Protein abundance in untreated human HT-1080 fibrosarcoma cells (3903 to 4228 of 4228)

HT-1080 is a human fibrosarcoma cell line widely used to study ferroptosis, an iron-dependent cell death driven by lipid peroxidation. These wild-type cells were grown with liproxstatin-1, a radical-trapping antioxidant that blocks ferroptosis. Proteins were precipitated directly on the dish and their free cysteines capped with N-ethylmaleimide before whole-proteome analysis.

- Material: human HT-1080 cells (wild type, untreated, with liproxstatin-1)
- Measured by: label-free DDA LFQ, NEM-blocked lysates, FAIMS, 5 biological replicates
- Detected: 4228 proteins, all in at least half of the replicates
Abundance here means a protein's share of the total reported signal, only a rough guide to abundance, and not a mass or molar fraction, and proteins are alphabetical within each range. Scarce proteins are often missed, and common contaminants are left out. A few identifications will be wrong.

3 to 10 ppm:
- AARS2 Alanine--tRNA ligase, mitochondrial
- ABCB10 ATP-binding cassette sub-family B member 10, mitochondrial
- ABRAXAS1 BRCA1-A complex subunit Abraxas 1
- ACADSB Short/branched chain specific acyl-CoA dehydrogenase, mitochondrial
- ACSL1 Long-chain-fatty-acid--CoA ligase 1
- ADARB1 Double-stranded RNA-specific editase 1
- AFF4 AF4/FMR2 family member 4
- AGO3/AGO1/AGO4 Protein argonaute-3
- AKAP11 A-kinase anchor protein 11
- ALDH1L1 Cytosolic 10-formyltetrahydrofolate dehydrogenase
- AMFR E3 ubiquitin-protein ligase AMFR
- AMMECR1 Nuclear protein AMMECR1
- ANK3 Ankyrin-3
- ANKRD44 Serine/threonine-protein phosphatase 6 regulatory ankyrin repeat subunit B
- AP4E1 AP-4 complex subunit epsilon-1
- APLP2 Amyloid beta precursor like protein 2
- ARHGEF12 Rho guanine nucleotide exchange factor 12
- ATG101 Autophagy-related protein 101
- ATM Serine-protein kinase ATM
- ATP13A3 Polyamine-transporting ATPase 13A3
- ATP2B4 Plasma membrane calcium-transporting ATPase 4
- ATP6V0A2 V-type proton ATPase 116 kDa subunit a 2
- ATPAF1 ATP synthase mitochondrial F1 complex assembly factor 1
- ATXN3 Ataxin-3
- AURKA Aurora kinase A
- AVEN Cell death regulator Aven
- B4GAT1 Beta-1,4-glucuronyltransferase 1
- BAP1 Ubiquitin carboxyl-terminal hydrolase BAP1
- BEND3 BEN domain-containing protein 3
- BMP2K BMP-2-inducible protein kinase
- BPGM Bisphosphoglycerate mutase
- BRD7 Bromodomain-containing protein 7
- C2CD5 C2 domain-containing protein 5
- C2orf49 Ashwin
- CACTIN Splicing factor Cactin
- CAMK4 Calcium/calmodulin-dependent protein kinase type IV
- CASK Peripheral plasma membrane protein CASK
- CASP6 Caspase-6
- CBS Cystathionine beta-synthase
- CCDC9 Coiled-coil domain containing 9
- CCND1 G1/S-specific cyclin-D1
- CDCA7L Cell division cycle-associated 7-like protein
- CIT Citron Rho-interacting kinase
- COG5 Conserved oligomeric Golgi complex subunit 5
- COG6 Conserved oligomeric Golgi complex subunit 6
- CORO1A Coronin-1A
- COX7A2 Cytochrome c oxidase subunit 7A2, mitochondrial
- CTDSPL2 CTD small phosphatase-like protein 2
- CTU2 Cytoplasmic tRNA 2-thiolation protein 2
- DCBLD2 Discoidin, CUB and LCCL domain-containing protein 2
- DDHD2 Triacylglycerol hydrolase DDHD2
- DHX34 Probable ATP-dependent RNA helicase DHX34
- DIS3L DIS3-like exonuclease 1
- DLGAP5 Disks large-associated protein 5
- DNAAF2 Protein kintoun
- DNAJB2 DnaJ homolog subfamily B member 2
- DNM1 Dynamin-1
- DOHH Deoxyhypusine hydroxylase
- DPY19L1 Protein C-mannosyl-transferase DPY19L1
- DSCC1 Sister chromatid cohesion protein DCC1
- DUS1L tRNA-dihydrouridine(16/17) synthase [NAD(P)(+)]-like
- DYM Dymeclin
- E2F4 Transcription factor E2F4
- EDEM3 ER degradation-enhancing alpha-mannosidase-like protein 3
- EDRF1 Erythroid differentiation-related factor 1
- EFR3A Protein EFR3 homolog A
- EI24 Etoposide-induced protein 2.4 homolog
- ESRRA Steroid hormone receptor ERR1
- EXOC6 Exocyst complex component 6
- EXOC6B Exocyst complex component 6B
- F3 Tissue factor
- FAM111A Serine protease FAM111A
- FAM118B Protein FAM118B
- FAM83D Protein FAM83D
- FANCI Fanconi anemia group I protein
- FARP1 FERM, ARHGEF and pleckstrin domain-containing protein 1
- FAT1 Protocadherin Fat 1
- FBXO7 F-box only protein 7
- FIS1 Mitochondrial fission 1 protein
- FKBP14 Peptidyl-prolyl cis-trans isomerase FKBP14
- FLAD1 FAD synthase
- GCFC2 Intron Large complex component GCFC2
- GLT8D1 Glycosyltransferase 8 domain-containing protein 1
- GOLGA4 Golgin subfamily A member 4
- HEATR5A HEAT repeat-containing protein 5A
- HEATR5B HEAT repeat-containing protein 5B
- HECTD3 E3 ubiquitin-protein ligase HECTD3
- HELZ2 3'-5' exoribonuclease HELZ2
- HERC1 Probable E3 ubiquitin-protein ligase HERC1
- HERC2 E3 ubiquitin-protein ligase HERC2
- HSD17B11 Estradiol 17-beta-dehydrogenase 11
- HSPBAP1 HSPB1-associated protein 1
- INPP5F Phosphatidylinositide phosphatase SAC2
- INTS6 Integrator complex subunit 6
- IQGAP3 Ras GTPase-activating-like protein IQGAP3
- ITPR1 Inositol 1,4,5-trisphosphate-gated calcium channel ITPR1
- JAK1 Tyrosine-protein kinase JAK1
- JUNB Transcription factor JunB
- KCTD3 BTB/POZ domain-containing protein KCTD3
- KCTD9 BTB/POZ domain-containing protein KCTD9
- KIAA0319L Dyslexia-associated protein KIAA0319-like protein
- KIAA1217 Sickle tail protein homolog
- KIF21A Kinesin-like protein KIF21A
- KIF3A Kinesin-like protein KIF3A
- KIRREL1 Kin of IRRE-like protein 1
- KLC2 Kinesin light chain 2
- LIG4 DNA ligase 4
- LNPK Endoplasmic reticulum junction formation protein lunapark
- LPGAT1 Acyl-CoA:lysophosphatidylglycerol acyltransferase 1
- LRP8 Low-density lipoprotein receptor-related protein 8
- MAGEA12 Melanoma-associated antigen 12
- MALT1 Mucosa-associated lymphoid tissue lymphoma translocation protein 1
- MAN1B1 Endoplasmic reticulum mannosyl-oligosaccharide 1,2-alpha-mannosidase
- MAP4K3 Mitogen-activated protein kinase kinase kinase kinase 3
- MGA MAX gene-associated protein
- MLF2 Myeloid leukemia factor 2
- MRPS30 Large ribosomal subunit protein mL65
- MTFR1L Mitochondrial fission regulator 1-like
- MTMR14 Phosphatidylinositol-3,5-bisphosphate 3-phosphatase MTMR14
- MYO10 Unconventional myosin-X
- NAGLU Alpha-N-acetylglucosaminidase
- NBN Nibrin
- NCAPH2 Condensin-2 complex subunit H2
- NCK2 Cytoplasmic protein NCK2
- NCKIPSD NCK-interacting protein with SH3 domain
- NDUFAF4 NADH dehydrogenase [ubiquinone] 1 alpha subcomplex assembly factor 4
- NDUFB4 NADH dehydrogenase [ubiquinone] 1 beta subcomplex subunit 4
- NEPRO Nucleolus and neural progenitor protein
- NFXL1 NF-X1-type zinc finger protein NFXL1
- NIPSNAP3A Protein NipSnap homolog 3A
- NOP9 Nucleolar protein 9
- NSUN4 5-cytosine rRNA methyltransferase NSUN4
- NUDT12 NAD-capped RNA hydrolase NUDT12
- NUDT16 U8 snoRNA-decapping enzyme
- OBSL1 Obscurin-like protein 1
- OGFOD3 2-oxoglutarate and iron-dependent oxygenase domain-containing protein 3
- ORC3 Origin recognition complex subunit 3
- OVCA2 Esterase OVCA2
- PAK4 Serine/threonine-protein kinase PAK 4
- PALS1 Protein PALS1
- PANK2 Pantothenate kinase 2, mitochondrial
- PARVA Alpha-parvin
- PAXBP1 PAX3- and PAX7-binding protein 1
- PDE4DIP Myomegalin
- PEX11B Peroxisomal membrane protein 11B
- PGM2L1 Glucose 1,6-bisphosphate synthase
- PIGU GPI-anchor transamidase component PIGU
- PIK3C2A Phosphatidylinositol 4-phosphate 3-kinase C2 domain-containing subunit alpha
- PIK3R1 Phosphatidylinositol 3-kinase regulatory subunit alpha
- PLD1 Phospholipase D1
- PMS2 Mismatch repair endonuclease PMS2
- PPIL2 RING-type E3 ubiquitin-protein ligase PPIL2
- PPP1R3D Protein phosphatase 1 regulatory subunit 3D
- PPP2R5C Serine/threonine-protein phosphatase 2A 56 kDa regulatory subunit gamma isoform
- PRMT7 Protein arginine N-methyltransferase 7
- PRORP Mitochondrial ribonuclease P catalytic subunit
- PRPF18 Pre-mRNA-splicing factor 18
- PSD3 PH and SEC7 domain-containing protein 3
- PTAR1 Protein prenyltransferase alpha subunit repeat-containing protein 1
- PTPN22 Tyrosine-protein phosphatase non-receptor type 22
- PTPRE Receptor-type tyrosine-protein phosphatase epsilon
- PTPRG Receptor-type tyrosine-protein phosphatase gamma
- PTPRJ Receptor-type tyrosine-protein phosphatase eta
- PTRH1 Peptidyl-tRNA hydrolase
- RAB43 Ras-related protein Rab-43
- RAB4A/RAB4B Ras-related protein Rab-4A
- RABEP1 Rab GTPase-binding effector protein 1
- RALGAPB Ral GTPase-activating protein subunit beta
- RBM38/RBM24 RNA-binding protein 38
- RIGI Antiviral innate immune response receptor RIG-I
- RIOK3 Serine/threonine-protein kinase RIO3
- RIPK2 Receptor-interacting serine/threonine-protein kinase 2
- RNF123 E3 ubiquitin-protein ligase RNF123
- RNF169 E3 ubiquitin-protein ligase RNF169
- RNF31 E3 ubiquitin-protein ligase RNF31
- RPAP1 RNA polymerase II-associated protein 1
- RPP14 Ribonuclease P protein subunit p14
- RPS6KA1 Ribosomal protein S6 kinase alpha-1
- RSRC1 Serine/Arginine-related protein 53
- RTRAF RNA transcription, translation and transport factor protein
- SAMD4B Protein Smaug homolog 2
- SEC61G Protein transport protein Sec61 subunit gamma
- SETD1A Histone-lysine N-methyltransferase SETD1A
- SFR1 Swi5-dependent recombination DNA repair protein 1 homolog
- SFSWAP Splicing factor, suppressor of white-apricot homolog
- SGSH N-sulphoglucosamine sulphohydrolase
- SH3BP4 SH3 domain-binding protein 4
- SH3GLB2 Endophilin-B2
- SHQ1 Protein SHQ1 homolog
- SIN3B Paired amphipathic helix protein Sin3b
- SLC35A4 SLC35A4 upstream open reading frame protein
- SNX24 Sorting nexin-24
- SORT1 Sortilin
- SPC24 Kinetochore protein Spc24
- SPC25 Kinetochore protein Spc25
- SPHK1 Sphingosine kinase 1
- SPINDOC Spindlin interactor and repressor of chromatin-binding protein
- SRBD1 S1 RNA-binding domain-containing protein 1
- SRCAP Helicase SRCAP
- SRXN1 Sulfiredoxin-1
- STAMBPL1 AMSH-like protease
- STK38 Serine/threonine-protein kinase 38
- TAF1 Transcription initiation factor TFIID subunit 1
- TAF7 Transcription initiation factor TFIID subunit 7
- TAF9/TAF9B Transcription initiation factor TFIID subunit 9
- TAX1BP1 Tax1-binding protein 1
- TBCC Tubulin-specific chaperone C
- TCAF1 TRPM8 channel-associated factor 1
- TERF2 Telomeric repeat-binding factor 2
- TFB1M Dimethyladenosine transferase 1, mitochondrial
- THTPA Thiamine-triphosphatase
- TMEM223 Transmembrane protein 223
- TMTC3 Protein O-mannosyl-transferase TMTC3
- TOM1 Target of Myb1 membrane trafficking protein
- TOPBP1 DNA topoisomerase 2-binding protein 1
- TRAM1 Translocating chain-associated membrane protein 1
- TRAPPC6B Trafficking protein particle complex subunit 6B
- TRIM26 Tripartite motif-containing protein 26
- TRIP11 Thyroid receptor-interacting protein 11
- TSC2 Tuberin
- TTC17 Tetratricopeptide repeat protein 17
- TTC5 Tetratricopeptide repeat protein 5
- TTF2 Transcription termination factor 2
- UBA7 Ubiquitin-like modifier-activating enzyme 7
- UBAC1 Ubiquitin-associated domain-containing protein 1
- UBAC2 Ubiquitin-associated domain-containing protein 2
- UBTD1/UBTD2 Ubiquitin domain-containing protein 1
- UQCRB Cytochrome b-c1 complex subunit 7
- URGCP Up-regulator of cell proliferation
- USP34 Ubiquitin carboxyl-terminal hydrolase 34
- USP4 Ubiquitin carboxyl-terminal hydrolase 4
- VPS50 Syndetin
- VPS51 Vacuolar protein sorting-associated protein 51 homolog
- VPS53 Vacuolar protein sorting-associated protein 53 homolog
- WASH3P/WASH2P/WASH6P/… Putative WAS protein family homolog 3
- WDR13 WD repeat-containing protein 13
- WIPF2 WAS/WASL-interacting protein family member 2
- YES1/FYN/SRC Tyrosine-protein kinase Yes
- ZBTB40 Zinc finger and BTB domain-containing protein 40
- ZNF106 Zinc finger protein 106
- ZSWIM5 Zinc finger SWIM domain-containing protein 5

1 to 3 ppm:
- ABHD17B Alpha/beta hydrolase domain-containing protein 17B
- ANGEL2 Protein angel homolog 2
- ANKH Mineralization regulator ANKH
- AP3M2 AP-3 complex subunit mu-2
- APAF1 Apoptotic protease-activating factor 1
- ARHGEF17 Rho guanine nucleotide exchange factor 17
- ATP9A/ATP9B Probable phospholipid-transporting ATPase IIA
- CASP1 Caspase-1
- CCDC12 Coiled-coil domain-containing protein 12
- CCNY Cyclin-Y
- CEP97 Centrosomal protein of 97 kDa
- CPTP Ceramide-1-phosphate transfer protein
- CRAT Carnitine O-acetyltransferase
- DIAPH3 Protein diaphanous homolog 3
- DOCK1 Dedicator of cytokinesis protein 1
- DOP1B Protein DOP1B
- DROSHA Ribonuclease 3
- DTNA/DTNB Dystrobrevin alpha
- DUS3L tRNA-dihydrouridine(47) synthase [NAD(P)(+)]-like
- EPG5 Ectopic P granules protein 5 homolog
- FECH Ferrochelatase, mitochondrial
- GK2 Glycerol kinase 2
- HACL1 2-hydroxyacyl-CoA lyase 1
- HAUS3 HAUS augmin-like complex subunit 3
- HSD11B1 11-beta-hydroxysteroid dehydrogenase 1
- INTS10 Integrator complex subunit 10
- IPO13 Importin-13
- KDM4B Lysine-specific demethylase 4B
- KIF13A Kinesin-like protein KIF13A
- KIF20B Kinesin-like protein KIF20B
- KTI12 Protein KTI12 homolog
- LGMN Legumain
- LNX2 Ligand of Numb protein X 2
- MAU2 MAU2 chromatid cohesion factor homolog
- MED13L Mediator of RNA polymerase II transcription subunit 13-like
- MIGA1 Mitoguardin 1
- MRPL17 Large ribosomal subunit protein bL17m
- MTERF1 Transcription termination factor 1, mitochondrial
- NABP2 SOSS complex subunit B1
- NCOA3 Nuclear receptor coactivator 3
- NRDE2 Nuclear exosome regulator NRDE2
- NT5C3A Cytosolic 5'-nucleotidase 3A
- PI4K2A Phosphatidylinositol 4-kinase type 2-alpha
- PLEKHF1 Pleckstrin homology domain-containing family F member 1
- POLE DNA polymerase epsilon catalytic subunit A
- PPP1R14B Protein phosphatase 1 regulatory subunit 14B
- PPP2R3A Serine/threonine-protein phosphatase 2A regulatory subunit B'' subunit alpha
- PRKD3 Serine/threonine-protein kinase D3
- PRUNE1 Exopolyphosphatase PRUNE1
- PTOV1 Prostate tumor-overexpressed gene 1 protein
- PXK PX domain-containing protein kinase-like protein
- RAPGEF6 Rap guanine nucleotide exchange factor 6
- RASSF3 Ras association domain-containing protein 3
- RBM45 RNA-binding protein 45
- RELCH RAB11-binding protein RELCH
- RFT1 Man(5)GlcNAc(2)-PP-dolichol translocation protein RFT1
- RICTOR Rapamycin-insensitive companion of mTOR
- RPTOR Regulatory-associated protein of mTOR
- RUSF1 RUS family member 1
- SAMD1 Sterile alpha motif domain-containing protein 1
- SASS6 Spindle assembly abnormal protein 6 homolog
- SESN2 Sestrin-2
- SGF29 SAGA-associated factor 29
- SLC39A9 Zinc transporter ZIP9
- SLFN11 Schlafen family member 11
- STARD13 StAR-related lipid transfer protein 13
- TAF2 Transcription initiation factor TFIID subunit 2
- TAMM41 Phosphatidate cytidylyltransferase, mitochondrial
- TDRD7 Tudor domain-containing protein 7
- TNS2 Tensin-2
- TPM1 Tropomyosin alpha-1 chain
- TRIM16 Tripartite motif-containing protein 16
- TRIM4 E3 ubiquitin-protein ligase TRIM4
- TRPC4AP Short transient receptor potential channel 4-associated protein
- TUBB1 Tubulin beta-1 chain
- TUBGCP5 Gamma-tubulin complex component 5
- VAT1L Synaptic vesicle membrane protein VAT-1 homolog-like
- VEZT Vezatin
- YEATS2 YEATS domain-containing protein 2

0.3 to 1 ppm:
- ADCY9 Adenylate cyclase type 9
- GGT7 Glutathione hydrolase 7
- INPP5K Inositol polyphosphate 5-phosphatase K
- MAP3K4 Mitogen-activated protein kinase kinase kinase 4
- MELK Maternal embryonic leucine zipper kinase
- TYSND1 Peroxisomal leader peptide-processing protease